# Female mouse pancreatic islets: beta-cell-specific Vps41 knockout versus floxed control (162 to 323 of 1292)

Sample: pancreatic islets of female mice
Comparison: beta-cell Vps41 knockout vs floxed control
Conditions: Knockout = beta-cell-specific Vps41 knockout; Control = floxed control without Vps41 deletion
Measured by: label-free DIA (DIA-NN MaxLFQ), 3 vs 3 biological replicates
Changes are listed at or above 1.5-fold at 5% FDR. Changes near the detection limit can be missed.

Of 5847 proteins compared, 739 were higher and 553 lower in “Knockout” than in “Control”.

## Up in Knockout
Protein spinster homolog 1 (Spns1): 4.1-fold, q=0.002; Creatine kinase B-type (Ckb): 4.1-fold, q=0.0001; C2 calcium-dependent domain-containing 4A (C2cd4a): 4.1-fold, q=0.01; Collagen alpha-1(VI) chain (Col6a1): 4-fold, q=0.006; Testis-expressed protein 264 homolog (Tex264): 4-fold, q=0.0005; Sterol O-acyltransferase 1 (Soat1): 4-fold, q=0.005; 3-keto-steroid reductase/17-beta-hydroxysteroid dehydrogenase 7 (Hsd17b7): 3.9-fold, q=0.0001; Catechol O-methyltransferase domain-containing protein 1 (Comtd1): 3.9-fold, q=0.0007; Galactose mutarotase (Galm): 3.9-fold, q=0.009; Ferric-chelate reductase 1 (FRRS1): 3.9-fold, q=0.006; Gamma-aminobutyric acid receptor-associated protein-like 1 (Gabarapl1): 3.9-fold, q=0.0001; Sorbitol dehydrogenase (Sord): 3.9-fold, q=0.002; Serine/threonine-protein kinase TBK1 (Tbk1): 3.9-fold, q=0.001; 3-alpha-hydroxysteroid dehydrogenase type 1 (Akr1c14): 3.8-fold, q=0.0002; Platelet-activating factor acetylhydrolase 2, cytoplasmic (Pafah2): 3.8-fold, q=0.001; Platelet glycoprotein 4 (Cd36): 3.8-fold, q=0.04; Squalene monooxygenase (Sqle): 3.7-fold, q=0.002; Autophagy-related protein 2 homolog A (Atg2a): 3.7-fold, q=0.009; Calcium-activated potassium channel subunit alpha-1 (Kcnma1): 3.7-fold, q=0.03.
Amyloid-beta precursor protein (App): 3.7-fold, q=0.002; Protein HTATIP2 (Htatip2): 3.7-fold, q=0.001; Autophagy-related protein 13 (Atg13): 3.7-fold, q=0.003; Glutaminyl-peptide cyclotransferase (Qpct): 3.7-fold, q=0.003; Peptidyl-prolyl cis-trans isomerase C (Ppic): 3.7-fold, q=0.03; Ras-related protein Rab-31 (Rab31): 3.7-fold, q=0.003; 2-phosphoxylose phosphatase 1 (Pxylp1): 3.7-fold, q=0.003; Ectopic P granules protein 5 homolog (Epg5): 3.6-fold, q=0.006; Anion exchange protein 2 (Slc4a2): 3.6-fold, q=0.003; Serine/threonine-protein kinase 32A (Stk32a): 3.6-fold, q=0.001; 3-hydroxy-3-methylglutaryl-coenzyme A reductase (Hmgcr): 3.6-fold, q=0.003; Galectin-1 (Lgals1): 3.5-fold, q=0.04; NAD(P)H dehydrogenase [quinone] 1 (Nqo1): 3.5-fold, q=0.001; BTB/POZ domain-containing protein 9 (Btbd9): 3.5-fold, q=0.004; Serotransferrin (Tf): 3.5-fold, q=0.03; Cadherin-13 (Cdh13): 3.5-fold, q=0.01; Squalene synthase (Fdft1): 3.4-fold, q=0.02; cGMP-dependent protein kinase 1 (Prkg1): 3.4-fold, q=0.01; Protein S100-A4 (S100a4): 3.4-fold, q=0.01.
UDP-N-acetylhexosamine pyrophosphorylase-like protein 1 (Uap1l1): 3.4-fold, q=0.0001; Plasma alpha-L-fucosidase (Fuca2): 3.4-fold, q=0.001; Vitamin D-binding protein (Gc): 3.4-fold, q=0.0009; Aspartate aminotransferase, cytoplasmic (Got1): 3.4-fold, q=0.0003; Protein NDRG2 (Ndrg2): 3.3-fold, q=0.03; Ectonucleotide pyrophosphatase/phosphodiesterase family member 1 (Enpp1): 3.3-fold, q=0.02; Ras-related protein Rab-25 (Rab25): 3.3-fold, q=0.004; ADP-ribosylation factor-like protein 8B (Arl8b): 3.3-fold, q=0.0001; Annexin A1 (Anxa1): 3.3-fold, q=0.007; Polyprenol dehydrogenase (Dhrsx): 3.3-fold, q=0.0009; Carnitine O-acetyltransferase (Crat): 3.3-fold, q=0.0009; Tumor protein p63-regulated gene 1-like protein (Tprg1l): 3.3-fold, q=0.002; Vacuolar ATPase assembly protein VMA12 (Vma12): 3.3-fold, q=0.001; Alpha-galactosidase A (Gla): 3.3-fold, q=0.0001; ATP-dependent 6-phosphofructokinase, platelet type (Pfkp): 3.3-fold, q=0.0007; Single Ig IL-1-related receptor (Sigirr): 3.2-fold, q=0.002; Reticulophagy regulator 2 (Retreg2): 3.2-fold, q=0.004; Serine incorporator 1 (Serinc1): 3.2-fold, q=0.002; Nucleolar protein 3 (Nol3): 3.2-fold, q=0.001.
Ceruloplasmin (Cp): 3.2-fold, q=0.004; Battenin (Cln3): 3.2-fold, q=0.002; Deoxyribose-phosphate aldolase (Dera): 3.2-fold, q=0.007; Transgelin (Tagln): 3.2-fold, q=0.008; TLC domain-containing protein 1 (Tlcd1): 3.2-fold, q=0.006; Glucosamine-6-phosphate deaminase 1 (Gnpda1): 3.2-fold, q=0.0006; Myoferlin (Myof): 3.1-fold, q=0.002; Volume-regulated anion channel subunit LRRC8C (Lrrc8c): 3.1-fold, q=0.04; 2-hydroxyacyl-CoA lyase 2 (Ilvbl): 3.1-fold, q=0.001; Serpin H1 (Serpinh1): 3.1-fold, q=0.002; Transmembrane protein 106B (Tmem106b): 3.1-fold, q=0.0009; Perilipin-3 (Plin3): 3.1-fold, q=0.007; FYVE and coiled-coil domain-containing protein 1 (Fyco1): 3.1-fold, q=0.0007; Thy-1 membrane glycoprotein (Thy1): 3.1-fold, q=0.008; Coiled-coil-helix-coiled-coil-helix domain-containing 10 (Chchd10): 3.1-fold, q=0.05; Filamin-C (Flnc): 3.1-fold, q=0.0007; Cytoplasmic phosphatidylinositol transfer protein 1 (Pitpnc1): 3-fold, q=0.006; Peroxisome assembly protein 26 (Pex26): 3-fold, q=0.005; Glycosylated lysosomal membrane protein (Glmp): 3-fold, q=0.003.
Ankycorbin (Rai14): 3-fold, q=0.008; Ras GTPase-activating-like protein IQGAP2 (Iqgap2): 3-fold, q=0.002; PDZ and LIM domain protein 7 (Pdlim7): 3-fold, q=0.0009; Phospholipid-transporting ATPase IH (Atp11a): 3-fold, q=0.002; Peroxisomal ATPase PEX6 (Pex6): 3-fold, q=0.004.

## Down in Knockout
Carotenoid-cleaving dioxygenase, mitochondrial (Bco2): 2.6-fold, q=0.03; Pseudouridylate synthase TRUB1 (Trub1): 2.6-fold, q=0.01; Semaphorin-4B (Sema4b): 2.5-fold, q=0.002; Insulin-like growth factor-binding protein 5 (Igfbp5): 2.5-fold, q=0.01; Receptor-type tyrosine-protein phosphatase F (Ptprf): 2.5-fold, q=0.007; Remodeling and spacing factor 1 (Rsf1): 2.5-fold, q=0.007; Integrator complex subunit 10 (Ints10): 2.5-fold, q=0.003; Sodium/calcium exchanger 1 (Slc8a1): 2.5-fold, q=0.02; Zinc finger protein 516 (Znf516): 2.5-fold, q=0.04; MAP kinase-interacting serine/threonine-protein kinase 1 (Mknk1): 2.5-fold, q=0.03; La ribonucleoprotein domain family, member 1B (Larp1b): 2.5-fold, q=0.006; Single-strand selective monofunctional uracil DNA glycosylase (Smug1): 2.4-fold, q=0.006; Double-stranded RNA-specific editase 1 (Adarb1): 2.4-fold, q=0.007; CD99 antigen (Cd99): 2.4-fold, q=0.04; Nuclear protein MDM1 (Mdm1): 2.4-fold, q=0.01; Helicase-like transcription factor (Hltf): 2.4-fold, q=0.01; OCIA domain-containing protein 2 (Ociad2): 2.4-fold, q=0.003; BAG family molecular chaperone regulator 4 (Bag4): 2.4-fold, q=0.006; Centrosomal protein of 68 kDa (Cep68): 2.3-fold, q=0.04; Major prion protein (Prnp): 2.3-fold, q=0.01; FAD-linked sulfhydryl oxidase ALR (Gfer): 2.3-fold, q=0.05; Zinc finger protein DPF3 (Dpf3): 2.3-fold, q=0.008; Uncharacterized protein C1orf198 homolog (Q8C3W1): 2.3-fold, q=0.008; Voltage-dependent L-type calcium channel subunit beta-2 (Cacnb2): 2.3-fold, q=0.008; SR-related CTD-associated factor 11 (Scaf11): 2.3-fold, q=0.005; Splicing regulatory glutamine/lysine-rich protein 1 (Srek1): 2.3-fold, q=0.004; Solute carrier family 37 (glucose-6-phosphate transporter), member 4 (Slc37a4): 2.3-fold, q=0.003; Ectonucleoside triphosphate diphosphohydrolase 3 (Entpd3): 2.3-fold, q=0.001; Ribosomal oxygenase 2 (Riox2): 2.3-fold, q=0.003; Paired box protein Pax-6 (Pax6): 2.3-fold, q=0.001.
E3 ubiquitin-protein ligase TRIM33 (Trim33): 2.3-fold, q=0.05; Carbohydrate sulfotransferase 12 (Chst12): 2.3-fold, q=0.05; Cytochrome c oxidase assembly protein COX16 homolog, mitochondrial (Cox16): 2.2-fold, q=0.007; Pre-mRNA-splicing factor CWC22 homolog (Cwc22): 2.2-fold, q=0.02; Bifunctional 3'-phosphoadenosine 5'-phosphosulfate synthase 2 (Papss2): 2.2-fold, q=0.001; Secreted frizzled-related protein 3 (Frzb): 2.2-fold, q=0.02; Methyl-CpG-binding domain protein 2 (Mbd2): 2.2-fold, q=0.003; Proton myo-inositol cotransporter (Slc2a13): 2.2-fold, q=0.005; Bifunctional 3'-phosphoadenosine 5'-phosphosulfate synthase 1 (Papss1): 2.2-fold, q=0.002; Neutral alpha-glucosidase C (Ganc): 2.2-fold, q=0.03; Bone morphogenetic protein 1 (Bmp1): 2.2-fold, q=0.02; Ribonuclease H1 (Rnaseh1): 2.2-fold, q=0.03; Ciliary neurotrophic factor receptor subunit alpha (Cntfr): 2.2-fold, q=0.009; Rootletin (Crocc): 2.2-fold, q=0.002; Protein HEXIM1 (Hexim1): 2.2-fold, q=0.003; Heat shock 70 kDa protein 12A (Hspa12a): 2.2-fold, q=0.001; Derlin-2 (Derl2): 2.1-fold, q=0.05; Regulation of nuclear pre-mRNA domain-containing protein 1B (Rprd1b): 2.1-fold, q=0.001; Protein MTSS 1 (Mtss1): 2.1-fold, q=0.008; Methyl-CpG-binding protein 2 (Mecp2): 2.1-fold, q=0.001; EMILIN-1 (Emilin1): 2.1-fold, q=0.01; Inosine-5'-monophosphate dehydrogenase 1 (Impdh1): 2.1-fold, q=0.001; Cation-independent mannose-6-phosphate receptor (Igf2r): 2.1-fold, q=0.001; ATPase WRNIP1 (Wrnip1): 2.1-fold, q=0.001; UMAP1-MVP12-associated (UMA) domain-containing 1 (Gm45062): 2.1-fold, q=0.05; Nuclear factor of activated T-cells, cytoplasmic 2 (Nfatc2): 2.1-fold, q=0.02; Arginine/serine-rich coiled-coil protein 2 (Rsrc2): 2.1-fold, q=0.02; Ankyrin repeat domain-containing protein 54 (Ankrd54): 2.1-fold, q=0.02; Vimentin-type intermediate filament-associated coiled-coil protein (Vmac): 2.1-fold, q=0.001; Spermatid perinuclear RNA-binding protein (Strbp): 2.1-fold, q=0.002.
Splicing regulator SDE2 (Sde2): 2.1-fold, q=0.02; Transcription initiation factor TFIID subunit 10 (Taf10): 2.1-fold, q=0.03; Histone PARylation factor 1 (Hpf1): 2.1-fold, q=0.04; Nuclear receptor coactivator 1 (Ncoa1): 2.1-fold, q=0.03; Serine/threonine-protein kinase VRK1 (Vrk1): 2.1-fold, q=0.004; SH3 and PX domain-containing protein 2A (Sh3pxd2a): 2.1-fold, q=0.03; Protein sidekick-2 (Sdk2): 2-fold, q=0.03; Protein O-mannosyl-transferase TMEM260 (Tmem260): 2-fold, q=0.001; Calcium-dependent secretion activator 1 (Cadps): 2-fold, q=0.002; U5 small nuclear ribonucleoprotein TSSC4 (Tssc4): 2-fold, q=0.003; Serine-protein kinase ATM (Atm): 2-fold, q=0.008; E3 ubiquitin-protein ligase RING1 (Ring1): 2-fold, q=0.04; Protein PRRC2A (Prrc2a): 2-fold, q=0.009; Zinc finger CCCH-type with G patch domain-containing protein (Zgpat): 2-fold, q=0.01; G-patch domain and KOW motifs-containing protein (Gpkow): 2-fold, q=0.03; Regucalcin (Rgn): 2-fold, q=0.03; SWI/SNF-related matrix-associated actin-dependent regulator of chromatin subfamily B member 1 (Smarcb1): 2-fold, q=0.004; Pleckstrin homology-like domain family B member 2 (Phldb2): 2-fold, q=0.02; Testican-2 (Spock2): 2-fold, q=0.02; H1 histone family, member X (H1f10): 2-fold, q=0.004; Bromodomain-containing protein 4 (Brd4): 2-fold, q=0.04.